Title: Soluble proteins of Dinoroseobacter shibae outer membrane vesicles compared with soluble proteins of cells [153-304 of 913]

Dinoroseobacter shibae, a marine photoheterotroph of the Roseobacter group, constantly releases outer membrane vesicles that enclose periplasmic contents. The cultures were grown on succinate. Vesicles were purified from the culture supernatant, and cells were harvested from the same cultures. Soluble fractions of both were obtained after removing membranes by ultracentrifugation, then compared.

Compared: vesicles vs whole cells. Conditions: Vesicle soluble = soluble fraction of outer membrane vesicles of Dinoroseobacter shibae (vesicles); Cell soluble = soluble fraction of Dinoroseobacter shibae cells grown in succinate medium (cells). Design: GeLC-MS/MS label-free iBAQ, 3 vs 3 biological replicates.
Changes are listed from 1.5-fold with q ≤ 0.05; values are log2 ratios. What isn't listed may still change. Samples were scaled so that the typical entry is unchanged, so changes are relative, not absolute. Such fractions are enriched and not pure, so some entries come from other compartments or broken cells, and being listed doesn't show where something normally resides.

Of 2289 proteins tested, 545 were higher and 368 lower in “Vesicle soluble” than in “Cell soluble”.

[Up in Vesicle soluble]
tetratricopeptide TPR_2 repeat protein[Dinoroseobacter shibae DFL-12 DSM 16493] (Dshi_1123): +6.9, q=7e-05; Lipoprotein (Dshi_3608): +6.9, q=0.006; Lipoprotein (Dshi_2793): +6.9, q=4e-05; lytic transglycosylase catalytic[Dinoroseobacter shibae DFL-12 DSM 16493] (Dshi_1133): +6.8, q=0.0003; Lipid/polyisoprenoid-binding YceI-like domain-containing protein (Dshi_2827): +6.8, q=0.0003; LysM domain-containing protein (Dshi_2138): +6.8, q=3e-05; peptidase M48[Dinoroseobacter shibae DFL-12 DSM 16493] (Dshi_2623): +6.8, q=0.0001; MJ0042 family finger-like protein[Dinoroseobacter shibae DFL-12 DSM 16493] (Dshi_3057): +6.8, q=0.003; VacJ family lipoprotein[Dinoroseobacter shibae DFL-12 DSM 16493] (Dshi_0140): +6.8, q=0.0006; putative aminoglycoside phosphotransferase[Dinoroseobacter shibae DFL-12 DSM 16493] (Dshi_3366): +6.7, q=0.0002; peptidoglycan synthetase ftsI precursor[Dinoroseobacter shibae DFL-12 DSM 16493] (Dshi_2472): +6.7, q=0.0002; SCP domain-containing protein (Dshi_2772): +6.7, q=0.0002; ATP-dependent transcriptional regulator (Dshi_1881): +6.6, q=6e-05; ABC-type transport auxiliary lipoprotein component domain-containing protein (Dshi_2047): +6.6, q=0.0002; putative membrane-bound lytic murein[Dinoroseobacter shibae DFL-12 DSM 16493] (Dshi_1864): +6.6, q=6e-05; subtilisin DY[Dinoroseobacter shibae DFL-12 DSM 16493] (Dshi_3421): +6.6, q=0.0003; type II and III secretion system protein[Dinoroseobacter shibae DFL-12 DSM 16493] (Dshi_1129): +6.6, q=6e-05; Uncharacterized protein (Dshi_2259): +6.6, q=0.0007; Excalibur calcium-binding domain-containing protein (Dshi_2784): +6.6, q=0.0002; Lipoprotein (Dshi_0819): +6.5, q=0.0002.
Peptidase S1 domain-containing protein (Dshi_2893): +6.5, q=0.002; Tol-Pal system protein TolB (tolB): +6.5, q=6e-05; Tol-Pal system TolQ[Dinoroseobacter shibae DFL-12 DSM 16493] (Dshi_1108): +6.5, q=0.001; flagellar P-ring protein FlgI[Dinoroseobacter shibae DFL-12 DSM 16493] (Dshi_3376): +6.5, q=0.0001; OmpA/MotB domain protein[Dinoroseobacter shibae DFL-12 DSM 16493] (Dshi_1128): +6.5, q=0.0001; Uncharacterized protein (Dshi_2236): +6.3, q=0.0002; Lipoprotein (Dshi_0222): +6.3, q=0.003; DUF3108 domain-containing protein (Dshi_2581): +6.2, q=0.0005; Lipoprotein (Dshi_1318): +6.2, q=0.003; TRAP transporter - DctP subunit (precursor)[Dinoroseobacter shibae DFL-12 DSM 16493] (Dshi_4191): +6.2, q=0.0001; sporulation domain protein[Dinoroseobacter shibae DFL-12 DSM 16493] (Dshi_0924): +6.2, q=7e-05; DNA translocase[Dinoroseobacter shibae DFL-12 DSM 16493] (Dshi_0059): +6.1, q=6e-05; Leucine-binding protein domain-containing protein (Dshi_2832): +6.1, q=9e-05; Aspartyl-trna synthetase (Dshi_2971): +6.1, q=0.0001; Tol-Pal system YbgF[Dinoroseobacter shibae DFL-12 DSM 16493] (Dshi_1113): +6.1, q=0.0001; ErfK/YbiS/YcfS/YnhG family protein[Dinoroseobacter shibae DFL-12 DSM 16493] (Dshi_3406): +6.0, q=9e-05; 4-phytase[Dinoroseobacter shibae DFL-12 DSM 16493] (Dshi_0877): +6.0, q=0.006; Lipoprotein (Dshi_2780): +5.9, q=9e-05; putative membrane protein of unknown function[Dinoroseobacter shibae DFL-12 DSM 16493] (Dshi_3351): +5.9, q=0.0002; protein of unknown function DUF411[Dinoroseobacter shibae DFL-12 DSM 16493] (Dshi_3765): +5.9, q=0.007.
protein of unknown function DUF940 membrane[Dinoroseobacter shibae DFL-12 DSM 16493] (Dshi_3858): +5.9, q=0.0001; Porin (Dshi_3424): +5.9, q=0.0008; putative polysaccharide export protein[Dinoroseobacter shibae DFL-12 DSM 16493] (Dshi_2254): +5.8, q=6e-05; putative SCP-like extracellular protein[Dinoroseobacter shibae DFL-12 DSM 16493] (Dshi_3495): +5.8, q=0.0002; protein of unknown function DUF214[Dinoroseobacter shibae DFL-12 DSM 16493] (Dshi_3055): +5.8, q=0.001; ABC-type cobalamin/Fe3+-siderophores transport[Dinoroseobacter shibae DFL-12 DSM 16493] (Dshi_0570): +5.7, q=0.0007; Uncharacterized protein (Dshi_1797): +5.7, q=0.0001; putative ribonuclease BN[Dinoroseobacter shibae DFL-12 DSM 16493] (Dshi_1005): +5.7, q=0.0008; DUF192 domain-containing protein (Dshi_1787): +5.7, q=0.0007; lytic murein transglycosylase[Dinoroseobacter shibae DFL-12 DSM 16493] (Dshi_0016): +5.6, q=0.0001; Copper-binding protein (Dshi_2585): +5.6, q=0.0003; flagellar basal body-associated protein FliL[Dinoroseobacter shibae DFL-12 DSM 16493] (Dshi_3263): +5.6, q=0.0005; ErfK/YbiS/YcfS/YnhG family protein[Dinoroseobacter shibae DFL-12 DSM 16493] (Dshi_3781): +5.6, q=0.0001; Thiol:disulfide interchange protein TlpA[Dinoroseobacter shibae DFL-12 DSM 16493] (Dshi_3063): +5.6, q=0.0005; Lipoprotein (Dshi_3088): +5.6, q=0.0005; hypothetical protein[Dinoroseobacter shibae DFL-12 DSM 16493] (Dshi_2179): +5.6, q=0.0006; biopolymer transport TolR[Dinoroseobacter shibae DFL-12 DSM 16493] (Dshi_1109): +5.5, q=0.0004; sulphur oxidation protein SoxZ[Dinoroseobacter shibae DFL-12 DSM 16493] (Dshi_0470): +5.5, q=9e-05; flagellar MS-ring protein FliF[Dinoroseobacter shibae DFL-12 DSM 16493] (Dshi_3264): +5.5, q=0.001; TonB-dependent receptor[Dinoroseobacter shibae DFL-12 DSM 16493] (Dshi_1449): +5.5, q=0.0001.
Putative Flp pilus-assembly TadG-like N-terminal domain-containing protein (Dshi_2267): +5.5, q=6e-05; DUF3108 domain-containing protein (Dshi_0468): +5.4, q=0.0003; putative colicin V production protein[Dinoroseobacter shibae DFL-12 DSM 16493] (Dshi_2130): +5.4, q=0.0002; Lipoprotein (Dshi_0280): +5.4, q=0.004; AAA+ ATPase domain-containing protein (Dshi_1973): +5.3, q=0.003; Lipoprotein (Dshi_2285): +5.3, q=0.0007; peptidase M23B[Dinoroseobacter shibae DFL-12 DSM 16493] (Dshi_0090): +5.3, q=0.0007; Lipoprotein (Dshi_1068): +5.3, q=0.0003; DUF3179 domain-containing protein (Dshi_2152): +5.3, q=0.0002; DUF2380 domain-containing protein (Dshi_0482): +5.3, q=0.007; flagellar basal body P-ring biosynthesis protein[Dinoroseobacter shibae DFL-12 DSM 16493] (Dshi_3253): +5.2, q=0.002; hypothetical protein[Dinoroseobacter shibae DFL-12 DSM 16493] (Dshi_1499): +5.2, q=0.0002; glycosyl transferase family 14[Dinoroseobacter shibae DFL-12 DSM 16493] (Dshi_0678): +5.2, q=0.01; iron-regulated protein[Dinoroseobacter shibae DFL-12 DSM 16493] (Dshi_0563): +5.2, q=0.0009; putative outer membrane protein tolC[Dinoroseobacter shibae DFL-12 DSM 16493] (Dshi_2098): +5.2, q=0.0002; DUF1223 domain-containing protein (Dshi_1850): +5.1, q=0.0002.

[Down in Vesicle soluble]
phenylacetate-CoA ligase[Dinoroseobacter shibae DFL-12 DSM 16493] (Dshi_0382): -3.7, q=0.006; Haloacetate dehalogenase H-1[Dinoroseobacter shibae DFL-12 DSM 16493] (Dshi_2992): -3.7, q=0.004; bifunctional chorismate mutase/prephenate[Dinoroseobacter shibae DFL-12 DSM 16493] (Dshi_0653): -3.7, q=0.001; ornithine cyclodeaminase[Dinoroseobacter shibae DFL-12 DSM 16493] (Dshi_2310): -3.7, q=0.01; glutamine synthetase[Dinoroseobacter shibae DFL-12 DSM 16493] (Dshi_1839): -3.7, q=0.001; ferredoxin-6[Dinoroseobacter shibae DFL-12 DSM 16493] (Dshi_2731): -3.7, q=0.004; cytosine deaminase[Dinoroseobacter shibae DFL-12 DSM 16493] (Dshi_1943): -3.7, q=0.01; imidazole glycerol phosphate synthase[Dinoroseobacter shibae DFL-12 DSM 16493] (Dshi_0795): -3.6, q=0.004.
oxidoreductase domain protein[Dinoroseobacter shibae DFL-12 DSM 16493] (Dshi_1272): -3.6, q=0.01; carbohydrate kinase FGGY[Dinoroseobacter shibae DFL-12 DSM 16493] (Dshi_0537): -3.6, q=0.0009; Hedgehog/Intein (Hint) domain-containing protein (Dshi_0232): -3.6, q=0.03; response regulator receiver domain protein[Dinoroseobacter shibae DFL-12 DSM 16493] (Dshi_3837): -3.6, q=0.003; putative peptidase[Dinoroseobacter shibae DFL-12 DSM 16493] (Dshi_2889): -3.6, q=0.01; transcriptional regulator[Dinoroseobacter shibae DFL-12 DSM 16493] (Dshi_0123): -3.6, q=0.01; transcriptional regulator[Dinoroseobacter shibae DFL-12 DSM 16493] (Dshi_3068): -3.6, q=0.01; aconitate hydratase 1[Dinoroseobacter shibae DFL-12 DSM 16493] (Dshi_1851): -3.6, q=0.004.
gamma-glutamyltransferase[Dinoroseobacter shibae DFL-12 DSM 16493] (Dshi_0071): -3.6, q=0.005; diaminopimelate epimerase[Dinoroseobacter shibae DFL-12 DSM 16493] (Dshi_3228): -3.5, q=0.01; aldose 1-epimerase[Dinoroseobacter shibae DFL-12 DSM 16493] (Dshi_2683): -3.5, q=0.002; periplasmic substrate-binding protein[Dinoroseobacter shibae DFL-12 DSM 16493] (Dshi_0629): -3.5, q=0.01; YtoQ family protein (Dshi_0238): -3.5, q=0.02; amino-acid aminotransferase[Dinoroseobacter shibae DFL-12 DSM 16493] (Dshi_0145): -3.5, q=0.02; fumarate reductase/succinate dehydrogenase[Dinoroseobacter shibae DFL-12 DSM 16493] (Dshi_0688): -3.5, q=0.01; dihydrolipoyl dehydrogenase[Dinoroseobacter shibae DFL-12 DSM 16493] (Dshi_1811): -3.5, q=0.0008.
glutamine synthetase 3[Dinoroseobacter shibae DFL-12 DSM 16493] (Dshi_1867): -3.5, q=0.01; nucleoside-triphosphatase[Dinoroseobacter shibae DFL-12 DSM 16493] (Dshi_3462): -3.5, q=0.02; 5,10-methylenetetrahydrofolate reductase[Dinoroseobacter shibae DFL-12 DSM 16493] (Dshi_2080): -3.5, q=0.02; pyridoxine 5-phosphate synthase[Dinoroseobacter shibae DFL-12 DSM 16493] (Dshi_0196): -3.5, q=0.005; guanylate cyclase (Dshi_2814): -3.5, q=0.004; NUDIX hydrolase[Dinoroseobacter shibae DFL-12 DSM 16493] (Dshi_0651): -3.5, q=0.01; putative transcriptional regulator[Dinoroseobacter shibae DFL-12 DSM 16493] (Dshi_1819): -3.4, q=0.003; adenosine deaminase[Dinoroseobacter shibae DFL-12 DSM 16493] (Dshi_0830): -3.4, q=0.003.
DUF2853 domain-containing protein (Dshi_3425): -3.4, q=0.006; AraD-like aldolase/epimerase[Dinoroseobacter shibae DFL-12 DSM 16493] (Dshi_1553): -3.4, q=0.006; DNA-directed DNA polymerase[Dinoroseobacter shibae DFL-12 DSM 16493] (Dshi_0921): -3.4, q=0.01; glucose-6-phosphate 1-dehydrogenase[Dinoroseobacter shibae DFL-12 DSM 16493] (Dshi_1684): -3.4, q=0.02; amidohydrolase[Dinoroseobacter shibae DFL-12 DSM 16493] (Dshi_2773): -3.4, q=0.02; carboxyvinyl-carboxyphosphonatephosphorylmutase[Dinoroseobacter shibae DFL-12 DSM 16493] (Dshi_1092): -3.4, q=0.008; DNA mismatch repair protein MutS (mutS): -3.4, q=0.03; tartrate dehydrogenase[Dinoroseobacter shibae DFL-12 DSM 16493] (Dshi_0775): -3.4, q=0.004.
Proteophosphoglycan (Dshi_2907): -3.3, q=0.007; Enoyl reductase (ER) domain-containing protein (Dshi_2983): -3.3, q=0.003; amidase[Dinoroseobacter shibae DFL-12 DSM 16493] (Dshi_1367): -3.3, q=0.004; Glucosyl-3-phosphoglycerate synthase (Dshi_1821): -3.3, q=0.004; creatininase[Dinoroseobacter shibae DFL-12 DSM 16493] (Dshi_1376): -3.3, q=0.01; yjeF related protein[Dinoroseobacter shibae DFL-12 DSM 16493] (Dshi_1837): -3.3, q=0.003; phosphorylase family 2[Dinoroseobacter shibae DFL-12 DSM 16493] (Dshi_2068): -3.3, q=0.007; phosphate acetyltransferase[Dinoroseobacter shibae DFL-12 DSM 16493] (Dshi_0633): -3.3, q=0.01.
ATPase (Dshi_1120): -3.3, q=0.004; aminotransferase class V[Dinoroseobacter shibae DFL-12 DSM 16493] (Dshi_1280): -3.3, q=0.005; glutamine amidotransferase class-I[Dinoroseobacter shibae DFL-12 DSM 16493] (Dshi_1289): -3.3, q=0.01; HpcH/HpaI aldolase[Dinoroseobacter shibae DFL-12 DSM 16493] (Dshi_2586): -3.3, q=0.008; aminotransferase class-III[Dinoroseobacter shibae DFL-12 DSM 16493] (Dshi_1446): -3.2, q=0.006; DEAD/DEAH box helicase domain protein[Dinoroseobacter shibae DFL-12 DSM 16493] (Dshi_0850): -3.2, q=0.01; alcohol dehydrogenase class[Dinoroseobacter shibae DFL-12 DSM 16493] (Dshi_0473): -3.2, q=0.02; aldo/keto reductase family protein[Dinoroseobacter shibae DFL-12 DSM 16493] (Dshi_1982): -3.2, q=0.01.
agmatinase[Dinoroseobacter shibae DFL-12 DSM 16493] (Dshi_1735): -3.2, q=0.008; aminoglycoside phosphotransferase[Dinoroseobacter shibae DFL-12 DSM 16493] (Dshi_0343): -3.2, q=0.01; acyl-CoA synthetase (AMP-forming)/AMP-acid[Dinoroseobacter shibae DFL-12 DSM 16493] (Dshi_3403): -3.2, q=0.01; putative mannosyl-3-phosphoglycerate[Dinoroseobacter shibae DFL-12 DSM 16493] (Dshi_1820): -3.2, q=0.05; amidohydrolase 2[Dinoroseobacter shibae DFL-12 DSM 16493] (Dshi_0867): -3.2, q=0.004; Sulfotransferase (Dshi_1965): -3.1, q=0.003; transcriptional regulator[Dinoroseobacter shibae DFL-12 DSM 16493] (Dshi_4009): -3.1, q=0.006; transcriptional regulator[Dinoroseobacter shibae DFL-12 DSM 16493] (Dshi_2812): -3.1, q=0.03.
nitrogen regulation protein[Dinoroseobacter shibae DFL-12 DSM 16493] (Dshi_1575): -3.1, q=0.03; pyrimidine-nucleoside phosphorylase[Dinoroseobacter shibae DFL-12 DSM 16493] (Dshi_0828): -3.1, q=0.006; Xylose isomerase (xylA): -3.1, q=0.006; Beta-lactamase-related domain-containing protein (Dshi_2284): -3.1, q=0.03; UspA domain protein[Dinoroseobacter shibae DFL-12 DSM 16493] (Dshi_1338): -3.0, q=0.004; NUDIX hydrolase[Dinoroseobacter shibae DFL-12 DSM 16493] (Dshi_2822): -3.0, q=0.01; tRNA modification GTPase MnmE (mnmE): -3.0, q=0.008; S-formylglutathione hydrolase[Dinoroseobacter shibae DFL-12 DSM 16493] (Dshi_0474): -3.0, q=0.02.
metallophosphoesterase[Dinoroseobacter shibae DFL-12 DSM 16493] (Dshi_3319): -3.0, q=0.02; fructose-1,6-bisphosphatase class II[Dinoroseobacter shibae DFL-12 DSM 16493] (Dshi_2274): -3.0, q=0.001; histidinol dehydrogenase[Dinoroseobacter shibae DFL-12 DSM 16493] (Dshi_2242): -3.0, q=0.007; Metallo-beta-lactamase domain-containing protein (Dshi_2517): -3.0, q=0.01.